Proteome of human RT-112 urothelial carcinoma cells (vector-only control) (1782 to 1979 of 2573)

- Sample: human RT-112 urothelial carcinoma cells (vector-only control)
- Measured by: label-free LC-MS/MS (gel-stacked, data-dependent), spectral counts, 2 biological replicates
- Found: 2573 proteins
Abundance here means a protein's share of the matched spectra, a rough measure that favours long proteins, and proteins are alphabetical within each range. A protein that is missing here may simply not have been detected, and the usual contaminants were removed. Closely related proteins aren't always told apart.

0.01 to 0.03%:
{"gene": "ABCC1", "accession": "P33527", "protein name": "Multidrug resistance-associated protein 1"}
{"gene": "ACADS", "accession": "P16219", "protein name": "Short-chain specific acyl-CoA dehydrogenase, mitochondrial"}
{"gene": "AFDN", "accession": "P55196", "protein name": "Afadin"}
{"gene": "ANKRD22", "accession": "Q5VYY1", "protein name": "Ankyrin repeat domain-containing protein 22"}
{"gene": "ANKRD28", "accession": "O15084", "protein name": "Serine/threonine-protein phosphatase 6 regulatory ankyrin repeat subunit A"}
{"gene": "AP2S1", "accession": "P53680", "protein name": "AP-2 complex subunit sigma"}
{"gene": "ASAP1", "accession": "Q9ULH1", "protein name": "Arf-GAP with SH3 domain, ANK repeat and PH domain-containing protein 1"}
{"gene": "ATG3", "accession": "Q9NT62", "protein name": "Ubiquitin-like-conjugating enzyme ATG3"}
{"gene": "ATL2", "accession": "Q8NHH9", "protein name": "Atlastin-2"}
{"gene": "ATP2C1", "accession": "P98194", "protein name": "Calcium-transporting ATPase type 2C member 1"}
{"gene": "ATP5ME", "accession": "P56385", "protein name": "ATP synthase F(0) complex subunit e, mitochondrial"}
{"gene": "B2M", "accession": "P61769", "protein name": "Beta-2-microglobulin"}
{"gene": "BANF1", "accession": "O75531", "protein name": "Barrier-to-autointegration factor"}
{"gene": "BAX", "accession": "Q07812", "protein name": "Apoptosis regulator BAX"}
{"gene": "BCCIP", "accession": "Q9P287", "protein name": "BRCA2 and CDKN1A-interacting protein"}
{"gene": "BCKDHA", "accession": "P12694", "protein name": "2-oxoisovalerate dehydrogenase subunit alpha, mitochondrial"}
{"gene": "BCL2L13", "accession": "Q9BXK5", "protein name": "Bcl-2-like protein 13"}
{"gene": "BLVRA", "accession": "P53004", "protein name": "Biliverdin reductase A"}
{"gene": "BOLA2", "accession": "Q9H3K6", "protein name": "BolA-like protein 2"}
{"gene": "BUD31", "accession": "P41223", "protein name": "Protein BUD31 homolog"}
{"gene": "CARS1", "accession": "P49589", "protein name": "Cysteine--tRNA ligase, cytoplasmic"}
{"gene": "CCDC22", "accession": "O60826", "protein name": "Coiled-coil domain-containing protein 22"}
{"gene": "CCNY", "accession": "Q8ND76", "protein name": "Cyclin-Y"}
{"gene": "CDC23", "accession": "Q9UJX2", "protein name": "Cell division cycle protein 23 homolog"}
{"gene": "CHERP", "accession": "Q8IWX8", "protein name": "Calcium homeostasis endoplasmic reticulum protein"}
{"gene": "CHMP4B", "accession": "Q9H444", "protein name": "Charged multivesicular body protein 4b"}
{"gene": "CIAPIN1", "accession": "Q6FI81", "protein name": "Anamorsin"}
{"gene": "CLPB", "accession": "Q9H078", "protein name": "Mitochondrial disaggregase"}
{"gene": "CNNM3", "accession": "Q8NE01", "protein name": "Metal transporter CNNM3"}
{"gene": "CNPY3", "accession": "Q9BT09", "protein name": "Protein canopy homolog 3"}
{"gene": "COPS6", "accession": "Q7L5N1", "protein name": "COP9 signalosome complex subunit 6"}
{"gene": "COPS7A", "accession": "Q9UBW8", "protein name": "COP9 signalosome complex subunit 7a"}
{"gene": "CRYZL1", "accession": "O95825", "protein name": "Quinone oxidoreductase-like protein 1"}
{"gene": "CSTF1", "accession": "Q05048", "protein name": "Cleavage stimulation factor subunit 1"}
{"gene": "CYB5R1", "accession": "Q9UHQ9", "protein name": "NADH-cytochrome b5 reductase 1"}
{"gene": "CYBA", "accession": "P13498", "protein name": "Cytochrome b-245 light chain"}
{"gene": "DBNL", "accession": "Q9UJU6", "protein name": "Drebrin-like protein"}
{"gene": "DDX47", "accession": "Q9H0S4", "protein name": "Probable ATP-dependent RNA helicase DDX47"}
{"gene": "DHTKD1", "accession": "Q96HY7", "protein name": "2-oxoadipate dehydrogenase complex component E1"}
{"gene": "DHX30", "accession": "Q7L2E3", "protein name": "ATP-dependent RNA helicase DHX30"}
{"gene": "DHX57", "accession": "Q6P158", "protein name": "Putative ATP-dependent RNA helicase DHX57"}
{"gene": "DIDO1", "accession": "Q9BTC0", "protein name": "Death-inducer obliterator 1"}
{"gene": "DNAAF10", "accession": "Q96MX6", "protein name": "Dynein axonemal assembly factor 10"}
{"gene": "DOCK8", "accession": "Q8NF50", "protein name": "Dedicator of cytokinesis protein 8"}
{"gene": "DRG2", "accession": "P55039", "protein name": "Developmentally-regulated GTP-binding protein 2"}
{"gene": "EBP", "accession": "Q15125", "protein name": "3-beta-hydroxysteroid-Delta(8),Delta(7)-isomerase"}
{"gene": "EFNB1", "accession": "P98172", "protein name": "Ephrin-B1"}
{"gene": "EHBP1L1", "accession": "Q8N3D4", "protein name": "EH domain-binding protein 1-like protein 1"}
{"gene": "EIF2B3", "accession": "Q9NR50", "protein name": "Translation initiation factor eIF2B subunit gamma"}
{"gene": "EIF2B5", "accession": "Q13144", "protein name": "Translation initiation factor eIF2B subunit epsilon"}
{"gene": "EMC3", "accession": "Q9P0I2", "protein name": "ER membrane protein complex subunit 3"}
{"gene": "ERCC4", "accession": "Q92889", "protein name": "DNA repair endonuclease XPF"}
{"gene": "ERH", "accession": "P84090", "protein name": "Enhancer of rudimentary homolog"}
{"gene": "ETV6", "accession": "P41212", "protein name": "Transcription factor ETV6"}
{"gene": "FAH", "accession": "P16930", "protein name": "Fumarylacetoacetase"}
{"gene": "FAM114A2", "accession": "Q9NRY5", "protein name": "Protein FAM114A2"}
{"gene": "FAM98A", "accession": "Q8NCA5", "protein name": "Protein FAM98A"}
{"gene": "FLAD1", "accession": "Q8NFF5", "protein name": "FAD synthase"}
{"gene": "GHITM", "accession": "Q9H3K2", "protein name": "Growth hormone-inducible transmembrane protein"}
{"gene": "GLA", "accession": "P06280", "protein name": "Alpha-galactosidase A"}
{"gene": "GMPPB", "accession": "Q9Y5P6", "protein name": "Mannose-1-phosphate guanylyltransferase catalytic subunit beta"}
{"gene": "GPAA1", "accession": "O43292", "protein name": "GPI-anchor transamidase component GPAA1"}
{"gene": "GRK2", "accession": "P25098", "protein name": "Beta-adrenergic receptor kinase 1"}
{"gene": "GTF3C2", "accession": "Q8WUA4", "protein name": "General transcription factor 3C polypeptide 2"}
{"gene": "GUK1", "accession": "Q16774", "protein name": "Guanylate kinase"}
{"gene": "H2BC26", "accession": "Q8N257", "protein name": "Histone H2B type 3-B"}
{"gene": "HMGB3", "accession": "O15347", "protein name": "High mobility group protein B3"}
{"gene": "HPS6", "accession": "Q86YV9", "protein name": "BLOC-2 complex member HPS6"}
{"gene": "HTATSF1", "accession": "O43719", "protein name": "17S U2 SnRNP complex component HTATSF1"}
{"gene": "HTRA2", "accession": "O43464", "protein name": "Serine protease HTRA2, mitochondrial"}
{"gene": "INTS4", "accession": "Q96HW7", "protein name": "Integrator complex subunit 4"}
{"gene": "IRF2BPL", "accession": "Q9H1B7", "protein name": "Probable E3 ubiquitin-protein ligase IRF2BPL"}
{"gene": "KDM2A", "accession": "Q9Y2K7", "protein name": "Lysine-specific demethylase 2A"}
{"gene": "KLC1", "accession": "Q07866", "protein name": "Kinesin light chain 1"}
{"gene": "LDLR", "accession": "P01130", "protein name": "Low-density lipoprotein receptor"}
{"gene": "LIN7C", "accession": "Q9NUP9", "protein name": "Protein lin-7 homolog C"}
{"gene": "LNPK", "accession": "Q9C0E8", "protein name": "Endoplasmic reticulum junction formation protein lunapark"}
{"gene": "LPCAT3", "accession": "Q6P1A2", "protein name": "Lysophospholipid acyltransferase 5"}
{"gene": "LRRFIP1", "accession": "Q32MZ4", "protein name": "Leucine-rich repeat flightless-interacting protein 1"}
{"gene": "LSM1", "accession": "O15116", "protein name": "U6 snRNA-associated Sm-like protein LSm1"}
{"gene": "LUC7L3", "accession": "O95232", "protein name": "Luc7-like protein 3"}
{"gene": "LYAR", "accession": "Q9NX58", "protein name": "Cell growth-regulating nucleolar protein"}
{"gene": "MAP1S", "accession": "Q66K74", "protein name": "Microtubule-associated protein 1S"}
{"gene": "MAPK13", "accession": "O15264", "protein name": "Mitogen-activated protein kinase 13"}
{"gene": "MDN1", "accession": "Q9NU22", "protein name": "Midasin"}
{"gene": "MED23", "accession": "Q9ULK4", "protein name": "Mediator of RNA polymerase II transcription subunit 23"}
{"gene": "MIA3", "accession": "Q5JRA6", "protein name": "Transport and Golgi organization protein 1 homolog"}
{"gene": "MICOS13", "accession": "Q5XKP0", "protein name": "MICOS complex subunit MIC13"}
{"gene": "MOCS3", "accession": "O95396", "protein name": "Adenylyltransferase and sulfurtransferase MOCS3"}
{"gene": "MPST", "accession": "P25325", "protein name": "3-mercaptopyruvate sulfurtransferase"}
{"gene": "MRPL17", "accession": "Q9NRX2", "protein name": "Large ribosomal subunit protein bL17m"}
{"gene": "MRPL19", "accession": "P49406", "protein name": "Large ribosomal subunit protein bL19m"}
{"gene": "MTX2", "accession": "O75431", "protein name": "Metaxin-2"}
{"gene": "NAE1", "accession": "Q13564", "protein name": "NEDD8-activating enzyme E1 regulatory subunit"}
{"gene": "NAGK", "accession": "Q9UJ70", "protein name": "N-acetyl-D-glucosamine kinase"}
{"gene": "NCSTN", "accession": "Q92542", "protein name": "Nicastrin"}
{"gene": "NDUFA6", "accession": "P56556", "protein name": "NADH dehydrogenase [ubiquinone] 1 alpha subcomplex subunit 6"}
{"gene": "NDUFS8", "accession": "O00217", "protein name": "NADH dehydrogenase [ubiquinone] iron-sulfur protein 8, mitochondrial"}
{"gene": "NIT1", "accession": "Q86X76", "protein name": "Deaminated glutathione amidase"}
{"gene": "NOL9", "accession": "Q5SY16", "protein name": "Polynucleotide 5'-hydroxyl-kinase NOL9"}
{"gene": "NPTN", "accession": "Q9Y639", "protein name": "Neuroplastin"}
{"gene": "NR2F2", "accession": "P24468", "protein name": "COUP transcription factor 2"}
{"gene": "NT5DC1", "accession": "Q5TFE4", "protein name": "5'-nucleotidase domain-containing protein 1"}
{"gene": "NUTF2", "accession": "P61970", "protein name": "Nuclear transport factor 2"}
{"gene": "NVL", "accession": "O15381", "protein name": "Nuclear valosin-containing protein-like"}
{"gene": "P3H1", "accession": "Q32P28", "protein name": "Prolyl 3-hydroxylase 1"}
{"gene": "PARL", "accession": "Q9H300", "protein name": "Presenilin-associated rhomboid-like protein, mitochondrial"}
{"gene": "PDE12", "accession": "Q6L8Q7", "protein name": "2',5'-phosphodiesterase 12"}
{"gene": "PDPR", "accession": "Q8NCN5", "protein name": "Pyruvate dehydrogenase phosphatase regulatory subunit, mitochondrial"}
{"gene": "PGM3", "accession": "O95394", "protein name": "Phosphoacetylglucosamine mutase"}
{"gene": "PGRMC2", "accession": "O15173", "protein name": "Membrane-associated progesterone receptor component 2"}
{"gene": "PI4K2A", "accession": "Q9BTU6", "protein name": "Phosphatidylinositol 4-kinase type 2-alpha"}
{"gene": "PKP4", "accession": "Q99569", "protein name": "Plakophilin-4"}
{"gene": "PLEKHA7", "accession": "Q6IQ23", "protein name": "Pleckstrin homology domain-containing family A member 7"}
{"gene": "PLP2", "accession": "Q04941", "protein name": "Proteolipid protein 2"}
{"gene": "PLPP3", "accession": "O14495", "protein name": "Phospholipid phosphatase 3"}
{"gene": "PMVK", "accession": "Q15126", "protein name": "Phosphomevalonate kinase"}
{"gene": "PPP5C", "accession": "P53041", "protein name": "Serine/threonine-protein phosphatase 5"}
{"gene": "PRKAR2A", "accession": "P13861", "protein name": "cAMP-dependent protein kinase type II-alpha regulatory subunit"}
{"gene": "PROCR", "accession": "Q9UNN8", "protein name": "Endothelial protein C receptor"}
{"gene": "PRPF3", "accession": "O43395", "protein name": "U4/U6 small nuclear ribonucleoprotein Prp3"}
{"gene": "PTGES", "accession": "O14684", "protein name": "Prostaglandin E synthase"}
{"gene": "PTPN11", "accession": "Q06124", "protein name": "Tyrosine-protein phosphatase non-receptor type 11"}
{"gene": "PXN", "accession": "P49023", "protein name": "Paxillin"}
{"gene": "RAB35", "accession": "Q15286", "protein name": "Ras-related protein Rab-35"}
{"gene": "RALA", "accession": "P11233", "protein name": "Ras-related protein Ral-A"}
{"gene": "RBM10", "accession": "P98175", "protein name": "RNA-binding protein 10"}
{"gene": "RBM12", "accession": "Q9NTZ6", "protein name": "RNA-binding protein 12"}
{"gene": "RCL1", "accession": "Q9Y2P8", "protein name": "RNA 3'-terminal phosphate cyclase-like protein"}
{"gene": "RHOC", "accession": "P08134", "protein name": "Rho-related GTP-binding protein RhoC"}
{"gene": "RNF213", "accession": "Q63HN8", "protein name": "E3 ubiquitin-protein ligase RNF213"}
{"gene": "RPL14", "accession": "P50914", "protein name": "Large ribosomal subunit protein eL14"}
{"gene": "RPL27A", "accession": "P46776", "protein name": "Large ribosomal subunit protein uL15"}
{"gene": "RPL7A", "accession": "P62424", "protein name": "Large ribosomal subunit protein eL8"}
{"gene": "RPLP1", "accession": "P05386", "protein name": "Large ribosomal subunit protein P1"}
{"gene": "RPRD2", "accession": "Q5VT52", "protein name": "Regulation of nuclear pre-mRNA domain-containing protein 2"}
{"gene": "RPS21", "accession": "P63220", "protein name": "Small ribosomal subunit protein eS21"}
{"gene": "RPS6", "accession": "P62753", "protein name": "Small ribosomal subunit protein eS6"}
{"gene": "RPS6KA3", "accession": "P51812", "protein name": "Ribosomal protein S6 kinase alpha-3"}
{"gene": "RRM2B", "accession": "Q7LG56", "protein name": "Ribonucleoside-diphosphate reductase subunit M2 B"}
{"gene": "RRP8", "accession": "O43159", "protein name": "Ribosomal RNA-processing protein 8"}
{"gene": "RSU1", "accession": "Q15404", "protein name": "Ras suppressor protein 1"}
{"gene": "SAAL1", "accession": "Q96ER3", "protein name": "Protein SAAL1"}
{"gene": "SAMM50", "accession": "Q9Y512", "protein name": "Sorting and assembly machinery component 50 homolog"}
{"gene": "SBDS", "accession": "Q9Y3A5", "protein name": "Ribosome maturation protein SBDS"}
{"gene": "SDR39U1", "accession": "Q9NRG7", "protein name": "Epimerase family protein SDR39U1"}
{"gene": "SEC14L2", "accession": "O76054", "protein name": "SEC14-like protein 2"}
{"gene": "SEC23IP", "accession": "Q9Y6Y8", "protein name": "SEC23-interacting protein"}
{"gene": "SH3BGRL2", "accession": "Q9UJC5", "protein name": "SH3 domain-binding glutamic acid-rich-like protein 2"}
{"gene": "SIGMAR1", "accession": "Q99720", "protein name": "Sigma non-opioid intracellular receptor 1"}
{"gene": "SKIC2", "accession": "Q15477", "protein name": "Superkiller complex protein 2"}
{"gene": "SLC25A15", "accession": "Q9Y619", "protein name": "Mitochondrial ornithine transporter 1"}
{"gene": "SLC25A4", "accession": "P12235", "protein name": "ADP/ATP translocase 1"}
{"gene": "SLC2A1", "accession": "P11166", "protein name": "Solute carrier family 2, facilitated glucose transporter member 1"}
{"gene": "SNRPE", "accession": "P62304", "protein name": "Small nuclear ribonucleoprotein E"}
{"gene": "SNRPGP15", "accession": "A8MWD9", "protein name": "Putative small nuclear ribonucleoprotein G-like protein 15"}
{"gene": "SNU13", "accession": "P55769", "protein name": "NHP2-like protein 1"}
{"gene": "SORL1", "accession": "Q92673", "protein name": "Sortilin-related receptor"}
{"gene": "SQSTM1", "accession": "Q13501", "protein name": "Sequestosome-1"}
{"gene": "SRRM2", "accession": "Q9UQ35", "protein name": "Serine/arginine repetitive matrix protein 2"}
{"gene": "SRSF11", "accession": "Q05519", "protein name": "Serine/arginine-rich splicing factor 11"}
{"gene": "SRSF3", "accession": "P84103", "protein name": "Serine/arginine-rich splicing factor 3"}
{"gene": "SRSF5", "accession": "Q13243", "protein name": "Serine/arginine-rich splicing factor 5"}
{"gene": "STEAP3", "accession": "Q658P3", "protein name": "Metalloreductase STEAP3"}
{"gene": "STX7", "accession": "O15400", "protein name": "Syntaxin-7"}
{"gene": "SUB1", "accession": "P53999", "protein name": "Activated RNA polymerase II transcriptional coactivator p15"}
{"gene": "SVIL", "accession": "O95425", "protein name": "Supervillin"}
{"gene": "THUMPD3", "accession": "Q9BV44", "protein name": "tRNA (guanine(6)-N(2))-methyltransferase THUMP3"}
{"gene": "TIMM23", "accession": "O14925", "protein name": "Mitochondrial import inner membrane translocase subunit Tim23"}
{"gene": "TJP1", "accession": "Q07157", "protein name": "Tight junction protein 1"}
{"gene": "TMCO1", "accession": "Q9UM00", "protein name": "Calcium load-activated calcium channel"}
{"gene": "TOE1", "accession": "Q96GM8", "protein name": "Target of EGR1 protein 1"}
{"gene": "TOR1A", "accession": "O14656", "protein name": "Torsin-1A"}
{"gene": "TOX4", "accession": "O94842", "protein name": "TOX high mobility group box family member 4"}
{"gene": "TRAPPC5", "accession": "Q8IUR0", "protein name": "Trafficking protein particle complex subunit 5"}
{"gene": "TRMT11", "accession": "Q7Z4G4", "protein name": "tRNA (guanine(10)-N(2))-methyltransferase TRMT11"}
{"gene": "TRMT112", "accession": "Q9UI30", "protein name": "Multifunctional methyltransferase subunit TRM112-like protein"}
{"gene": "TSG101", "accession": "Q99816", "protein name": "Tumor susceptibility gene 101 protein"}
{"gene": "TUBGCP2", "accession": "Q9BSJ2", "protein name": "Gamma-tubulin complex component 2"}
{"gene": "TXNRD1", "accession": "Q16881", "protein name": "Thioredoxin reductase 1, cytoplasmic"}
{"gene": "TYMS", "accession": "P04818", "protein name": "Thymidylate synthase"}
{"gene": "UBE2N", "accession": "P61088", "protein name": "Ubiquitin-conjugating enzyme E2 N"}
{"gene": "UBE2O", "accession": "Q9C0C9", "protein name": "(E3-independent) E2 ubiquitin-conjugating enzyme"}
{"gene": "UCHL3", "accession": "P15374", "protein name": "Ubiquitin carboxyl-terminal hydrolase isozyme L3"}
{"gene": "UQCRQ", "accession": "O14949", "protein name": "Cytochrome b-c1 complex subunit 8"}
{"gene": "USP16", "accession": "Q9Y5T5", "protein name": "Ubiquitin carboxyl-terminal hydrolase 16"}
{"gene": "VPS11", "accession": "Q9H270", "protein name": "Vacuolar protein sorting-associated protein 11 homolog"}
{"gene": "VPS18", "accession": "Q9P253", "protein name": "Vacuolar protein sorting-associated protein 18 homolog"}
{"gene": "VPS33B", "accession": "Q9H267", "protein name": "Vacuolar protein sorting-associated protein 33B"}
{"gene": "VPS35L", "accession": "Q7Z3J2", "protein name": "VPS35 endosomal protein-sorting factor-like"}
{"gene": "VPS51", "accession": "Q9UID3", "protein name": "Vacuolar protein sorting-associated protein 51 homolog"}
{"gene": "WAPL", "accession": "Q7Z5K2", "protein name": "Wings apart-like protein homolog"}
{"gene": "WDFY1", "accession": "Q8IWB7", "protein name": "WD repeat and FYVE domain-containing protein 1"}
{"gene": "WDR11", "accession": "Q9BZH6", "protein name": "WD repeat-containing protein 11"}
{"gene": "WDR43", "accession": "Q15061", "protein name": "WD repeat-containing protein 43"}
{"gene": "WDR74", "accession": "Q6RFH5", "protein name": "WD repeat-containing protein 74"}
{"gene": "YBX1", "accession": "P67809", "protein name": "Y-box-binding protein 1"}
{"gene": "ZC3H15", "accession": "Q8WU90", "protein name": "Zinc finger CCCH domain-containing protein 15"}